Plasma acylcarnitines in young adults

Venous blood plasma was collected from young adults who received no treatment. They served as a comparison group in a trial of oral curcumin in middle-aged and older adults with impaired endothelial function. A targeted panel measured free carnitine and a set of short-, medium- and long-chain acylcarnitines. These molecules carry fatty acids into mitochondria for oxidation and also reflect the breakdown of some amino acids.

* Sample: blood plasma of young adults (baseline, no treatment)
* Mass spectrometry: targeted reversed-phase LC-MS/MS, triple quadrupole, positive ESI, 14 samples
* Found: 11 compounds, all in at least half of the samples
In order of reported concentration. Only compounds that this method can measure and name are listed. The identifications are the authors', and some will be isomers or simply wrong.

1. Carnitine
2. CAR 2:0
3. CAR 3:0
4. CAR 18:1
5. CAR 16:0
6. CAR 8:0
7. CAR 5:0
8. CAR 18:0
9. CAR 4:0
10. CAR 14:0
11. CAR 12:0

Free carnitine dominates this panel, with acetylcarnitine (CAR 2:0) a distant second and propionylcarnitine (CAR 3:0) third. Medium- and long-chain acylcarnitines such as octanoyl- (CAR 8:0), palmitoyl- (CAR 16:0) and oleoylcarnitine (CAR 18:1) are each much lower.